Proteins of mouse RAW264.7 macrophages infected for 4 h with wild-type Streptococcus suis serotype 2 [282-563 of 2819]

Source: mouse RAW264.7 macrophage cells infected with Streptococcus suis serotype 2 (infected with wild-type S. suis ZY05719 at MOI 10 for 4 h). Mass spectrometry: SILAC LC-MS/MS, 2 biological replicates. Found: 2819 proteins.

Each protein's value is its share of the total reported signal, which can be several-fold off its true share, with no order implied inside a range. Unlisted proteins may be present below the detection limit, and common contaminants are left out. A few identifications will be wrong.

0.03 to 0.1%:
gene_name,name
Acaa1a,"3-ketoacyl-CoA thiolase A, peroxisomal"
Acat1,"Acetyl-CoA acetyltransferase, mitochondrial"
Acsl4,Long-chain-fatty-acid--CoA ligase 4
Actn1,Alpha-actinin-1
Actr2,Actin-related protein 2
Adss2,Adenylosuccinate synthetase isozyme 2
Agl,Glycogen debranching enzyme
Aifm1,"Apoptosis-inducing factor 1, mitochondrial"
Akr1b8,Aldose reductase-related protein 2
Aldh2,"Aldehyde dehydrogenase, mitochondrial"
Aldh9a1,4-trimethylaminobutyraldehyde dehydrogenase
Anp32b,Acidic leucine-rich nuclear phosphoprotein 32 family member B
Ap2b1,AP-2 complex subunit beta
Apex1,DNA repair nuclease/redox regulator APEX1
Aprt,Adenine phosphoribosyltransferase
Arcn1,Coatomer subunit delta
Arf5,ADP-ribosylation factor 5
Arl8b,ADP-ribosylation factor-like protein 8B
Arpc1b,Actin-related protein 2/3 complex subunit 1B
Arpc4,Actin-related protein 2/3 complex subunit 4
Arpc5,Actin-related protein 2/3 complex subunit 5
Asns,Asparagine synthetase [glutamine-hydrolyzing]
Atic,Bifunctional purine biosynthesis protein ATIC
Atp13a1,Endoplasmic reticulum transmembrane helix translocase
Atp1b3,Sodium/potassium-transporting ATPase subunit beta-3
Atp2a2,Sarcoplasmic/endoplasmic reticulum calcium ATPase 2
Atp5pb,"ATP synthase peripheral stalk subunit b, mitochondrial"
Atp5pd,"ATP synthase peripheral stalk subunit d, mitochondrial"
Atp6v0d1,V-type proton ATPase subunit d 1
Atp6v1b2,"V-type proton ATPase subunit B, brain isoform"
Atp6v1c1,V-type proton ATPase subunit C 1
Bcap31,B-cell receptor-associated protein 31
Btf3,Transcription factor BTF3
C1qbp,"Complement component 1 Q subcomponent-binding protein, mitochondrial"
Cacybp,Calcyclin-binding protein
Cad,Multifunctional protein CAD
Calm1/Calm2/Calm3/…,Calmodulin-1
Cand1,Cullin-associated NEDD8-dissociated protein 1
Caprin1,Caprin-1
Capza2,F-actin-capping protein subunit alpha-2
Cars1,"Cysteine--tRNA ligase, cytoplasmic"
Cat,Catalase
Cd14,Monocyte differentiation antigen CD14
Cdc37,Hsp90 co-chaperone Cdc37
Cdc73,Parafibromin
Cdk1,Cyclin-dependent kinase 1
Clic4,Chloride intracellular channel protein 4
Cmpk1,UMP-CMP kinase
Cnbp,CCHC-type zinc finger nucleic acid binding protein
Cndp2,Cytosolic non-specific dipeptidase
Copa,Coatomer subunit alpha
Coro1c,Coronin-1C
Ctss,Cathepsin S
Ctsz,Cathepsin Z
Cwc15,Spliceosome-associated protein CWC15 homolog
Cyb5a,Cytochrome b5
Cyb5r3,NADH-cytochrome b5 reductase 3
Cycs,"Cytochrome c, somatic"
Cyrib,CYFIP-related Rac1 interactor B
Dars1,"Aspartate--tRNA ligase, cytoplasmic"
Dcakd,Dephospho-CoA kinase domain-containing protein
Ddx17,Probable ATP-dependent RNA helicase DDX17
Dek,Protein DEK
Dhx15,ATP-dependent RNA helicase DHX15
Dld,"Dihydrolipoyl dehydrogenase, mitochondrial"
Dnajc7,DnaJ homolog subfamily C member 7
Dnajc8,DnaJ homolog subfamily C member 8
Dnmt1,DNA (cytosine-5)-methyltransferase 1
Dpysl2,Dihydropyrimidinase-related protein 2
Dst,Dystonin
Eea1,Early endosome antigen 1
Eef1a2,Elongation factor 1-alpha 2
Ehd1,EH domain-containing protein 1
Ehd4,EH domain-containing protein 4
Eif1ax/Eif1a,"Eukaryotic translation initiation factor 1A, X-chromosomal"
Eif2s1,Eukaryotic translation initiation factor 2 subunit 1
Eif3a,Eukaryotic translation initiation factor 3 subunit A
Eif3c,Eukaryotic translation initiation factor 3 subunit C
Eif3e,Eukaryotic translation initiation factor 3 subunit E
Eif3g,Eukaryotic translation initiation factor 3 subunit G
Eif3i,Eukaryotic translation initiation factor 3 subunit I
Eif3j2/Eif3j1,Eukaryotic translation initiation factor 3 subunit J-B
Eif3l,Eukaryotic translation initiation factor 3 subunit L
Eif4b,Eukaryotic translation initiation factor 4B
Eif4e,Eukaryotic translation initiation factor 4E
Eif4h,Eukaryotic translation initiation factor 4H
Elavl1,ELAV-like protein 1
Elmo1,Engulfment and cell motility protein 1
ENSMUSG00000074201,MLV-related proviral Env polyprotein
Erh,Enhancer of rudimentary homolog
Esyt1,Extended synaptotagmin-1
Etf1,Eukaryotic peptide chain release factor subunit 1
Fabp5,Fatty acid-binding protein 5
Farsb,Phenylalanine--tRNA ligase beta subunit
Fau,Ubiquitin-like FUBI-ribosomal protein eS30 fusion protein
Fen1,Flap endonuclease 1
Fermt3,Fermitin family homolog 3
Fhl3,Four and a half LIM domains protein 3
Fkbp3,Peptidyl-prolyl cis-trans isomerase FKBP3
Fsip2,Fibrous sheath-interacting protein 2
Fth1,Ferritin heavy chain
Ftl1,Ferritin light chain 1
Fubp1,Far upstream element-binding protein 1
Fus,RNA-binding protein FUS
G3bp1,Ras GTPase-activating protein-binding protein 1
Galnt7,N-acetylgalactosaminyltransferase 7
Got1,"Aspartate aminotransferase, cytoplasmic"
Gpnmb,Transmembrane glycoprotein NMB
Gspt1,Eukaryotic peptide chain release factor GTP-binding subunit ERF3A
H2ax/H2ac4/H2ac6/…,Histone H2AX
H4c1,Histone H4
Hadha,"Trifunctional enzyme subunit alpha, mitochondrial"
Hdgf,Hepatoma-derived growth factor
Hdlbp,Vigilin
Hk1,Hexokinase-1
Hnrnpa1,Heterogeneous nuclear ribonucleoprotein A1
Hnrnpf,Heterogeneous nuclear ribonucleoprotein F
Hnrnpl,Heterogeneous nuclear ribonucleoprotein L
Hprt1,Hypoxanthine-guanine phosphoribosyltransferase
Hsd17b12,Very-long-chain 3-oxoacyl-CoA reductase
Hspa1l,Heat shock 70 kDa protein 1-like
Hsph1,Heat shock protein 105 kDa
Iars1,"Isoleucine--tRNA ligase, cytoplasmic"
Idh1,Isocitrate dehydrogenase [NADP] cytoplasmic
Immt,MICOS complex subunit Mic60
Ipo5,Importin-5
Itgam,Integrin alpha-M
Kars1,Lysine--tRNA ligase
Kif5b,Kinesin-1 heavy chain
Kpna2,Importin subunit alpha-1
Kpnb1,Importin subunit beta-1
Lap3,Cytosol aminopeptidase
Lars1,"Leucine--tRNA ligase, cytoplasmic"
Lrpprc,"Leucine-rich PPR motif-containing protein, mitochondrial"
Lrrc59,Leucine-rich repeat-containing protein 59
Lta4h,Leukotriene A-4 hydrolase
Macf1,"Microtubule-actin cross-linking factor 1, isoforms 1/2/3/4"
Map2k1,Dual specificity mitogen-activated protein kinase kinase 1
Mapk1,Mitogen-activated protein kinase 1
Marcksl1,MARCKS-related protein
Mars1,"Methionine--tRNA ligase, cytoplasmic"
Mela,Gag-Pol polyprotein
Msr1,Macrophage scavenger receptor types I and II
Mthfd1,"C-1-tetrahydrofolate synthase, cytoplasmic"
Mthfd1l,"Monofunctional C1-tetrahydrofolate synthase, mitochondrial"
Mtmr11,Myotubularin-related protein 11
Naa50,N-alpha-acetyltransferase 50
Nap1l1,Nucleosome assembly protein 1-like 1
Napa,Alpha-soluble NSF attachment protein
Nasp,Nuclear autoantigenic sperm protein
Ncaph,Condensin complex subunit 2
Ncf1,Neutrophil cytosol factor 1
Ndufa4,Cytochrome c oxidase subunit NDUFA4
Niban2,Protein Niban 2
Nme1,Nucleoside diphosphate kinase A
Nolc1,Nucleolar and coiled-body phosphoprotein 1
Npc2,NPC intracellular cholesterol transporter 2
Nsf,Vesicle-fusing ATPase
Nsfl1c,NSFL1 cofactor p47
Numa1,Nuclear mitotic apparatus protein 1
Ostf1,Osteoclast-stimulating factor 1
Otub1,Ubiquitin thioesterase OTUB1
Oxct1,"Succinyl-CoA:3-ketoacid coenzyme A transferase 1, mitochondrial"
Paics,Bifunctional phosphoribosylaminoimidazole carboxylase/phosphoribosylaminoimidazole succinocarboxamide synthetase
Pak2,Serine/threonine-protein kinase PAK 2
Park7,Parkinson disease protein 7 homolog
Pcbp2/Pcbp3,Poly(rC)-binding protein 2
Pdcd6ip,Programmed cell death 6-interacting protein
Pdia6,Protein disulfide-isomerase A6
Pebp1,Phosphatidylethanolamine-binding protein 1
Pfkp,"ATP-dependent 6-phosphofructokinase, platelet type"
Pitpna,Phosphatidylinositol transfer protein alpha isoform
Plekho2,Pleckstrin homology domain-containing family O member 2
Pls3,Plastin-3
Por,NADPH--cytochrome P450 reductase
Ppa1,Inorganic pyrophosphatase
Ppid,Peptidyl-prolyl cis-trans isomerase D
Ppp1ca,Serine/threonine-protein phosphatase PP1-alpha catalytic subunit
Ppp1r2,Protein phosphatase inhibitor 2
Ppp2ca,Serine/threonine-protein phosphatase 2A catalytic subunit alpha isoform
Prdx4,Peroxiredoxin-4
Prdx5,"Peroxiredoxin-5, mitochondrial"
Prkcsh,Glucosidase 2 subunit beta
Prmt1,Protein arginine N-methyltransferase 1
Prps1,Ribose-phosphate pyrophosphokinase 1
Psap,Prosaposin
Psma3,Proteasome subunit alpha type-3
Psma4,Proteasome subunit alpha type-4
Psmb4,Proteasome subunit beta type-4
Psmb5,Proteasome subunit beta type-5
Psmc1,26S proteasome regulatory subunit 4
Psmc2,26S proteasome regulatory subunit 7
Psmc4,26S proteasome regulatory subunit 6B
Psmc5,26S proteasome regulatory subunit 8
Psmd12,26S proteasome non-ATPase regulatory subunit 12
Psmd13,26S proteasome non-ATPase regulatory subunit 13
Psmd3,26S proteasome non-ATPase regulatory subunit 3
Psmd7,26S proteasome non-ATPase regulatory subunit 7
Psmd9,26S proteasome non-ATPase regulatory subunit 9
Ptges3,Prostaglandin E synthase 3
Ptgs2,Prostaglandin G/H synthase 2
Qars1,Glutamine--tRNA ligase
Rab14,Ras-related protein Rab-14
Rab5c,Ras-related protein Rab-5C
Rab7a,Ras-related protein Rab-7a
Rac1/Rac3,Ras-related C3 botulinum toxin substrate 1
Rac2,Ras-related C3 botulinum toxin substrate 2
Rad23b,UV excision repair protein RAD23 homolog B
Rap1b,Ras-related protein Rap-1b
Rbbp7,Histone-binding protein RBBP7
Reep5,Receptor expression-enhancing protein 5
Rpl15,Large ribosomal subunit protein eL15
Rpl18,Large ribosomal subunit protein eL18
Rpl18a,Large ribosomal subunit protein eL20
Rpl24,Large ribosomal subunit protein eL24
Rpl26,Large ribosomal subunit protein uL24
Rpl27,Large ribosomal subunit protein eL27
Rpl27a,Large ribosomal subunit protein uL15
Rpl30,Large ribosomal subunit protein eL30
Rpl32,Large ribosomal subunit protein eL32
Rpl36a,Large ribosomal subunit protein eL42
Rpl37a,Large ribosomal subunit protein eL43
Rplp1,Large ribosomal subunit protein P1
Rpn2,Dolichyl-diphosphooligosaccharide--protein glycosyltransferase subunit 2
Rps20,Small ribosomal subunit protein uS10
Rps27,Small ribosomal subunit protein eS27
Rrbp1,Ribosome-binding protein 1
Rrm1,Ribonucleoside-diphosphate reductase large subunit
Rtcb,RNA-splicing ligase RtcB homolog
Ruvbl1,RuvB-like 1
Ruvbl2,RuvB-like 2
Sarnp,SAP domain-containing ribonucleoprotein
Sdha,"Succinate dehydrogenase [ubiquinone] flavoprotein subunit, mitochondrial"
Sec23ip,SEC23-interacting protein
Serpinb6,Serpin B6
Sf3b4,Splicing factor 3B subunit 4
Sfpq,"Splicing factor, proline- and glutamine-rich"
Sh3bgrl,Adapter Sh3bgrl
Sh3bgrl3,SH3 domain-binding glutamic acid-rich-like protein 3
Slc25a3,Solute carrier family 25 member 3
Slc3a2,Amino acid transporter heavy chain SLC3A2
Smc2,Structural maintenance of chromosomes protein 2
Snd1,Staphylococcal nuclease domain-containing protein 1
Snrpd3,Small nuclear ribonucleoprotein Sm D3
Snrpn/Snrpb,Small nuclear ribonucleoprotein-associated protein N
Snx1,Sorting nexin-1
Snx3,Sorting nexin-3
Snx4,Sorting nexin-4
Snx5,Sorting nexin-5
Sod2,"Superoxide dismutase [Mn], mitochondrial"
Sqstm1,Sequestosome-1
Srprb,Signal recognition particle receptor subunit beta
Srrt,Serrate RNA effector molecule homolog
Srsf7,Serine/arginine-rich splicing factor 7
Ssr1,Translocon-associated protein subunit alpha
Stmn1,Stathmin
Strap,Serine-threonine kinase receptor-associated protein
Sugt1,Protein SGT1 homolog
Sumo2,Small ubiquitin-related modifier 2
Tardbp,TAR DNA-binding protein 43
Tars1,"Threonine--tRNA ligase 1, cytoplasmic"
Tcof1,Treacle protein
Tdrd7,Tudor domain-containing protein 7
Tfrc,Transferrin receptor protein 1
Tmed10,Transmembrane emp24 domain-containing protein 10
Tmed5,Transmembrane emp24 domain-containing protein 5
Tnf,Tumor necrosis factor
Tor1aip1,Torsin-1A-interacting protein 1
Trap1,"Heat shock protein 75 kDa, mitochondrial"
Txnl1,Thioredoxin-like protein 1
U2af2,Splicing factor U2AF 65 kDa subunit
Ube2l3,Ubiquitin-conjugating enzyme E2 L3
Ube2n,Ubiquitin-conjugating enzyme E2 N
Ube2v1,Ubiquitin-conjugating enzyme E2 variant 1
Uchl3,Ubiquitin carboxyl-terminal hydrolase isozyme L3
Uqcrc2,"Cytochrome b-c1 complex subunit 2, mitochondrial"
Usp14,Ubiquitin carboxyl-terminal hydrolase 14
Vapb,Vesicle-associated membrane protein-associated protein B
Vdac3,Non-selective voltage-gated ion channel VDAC3
Vps35,Vacuolar protein sorting-associated protein 35
Vwa5a,von Willebrand factor A domain-containing protein 5A
Yars1,"Tyrosine--tRNA ligase, cytoplasmic"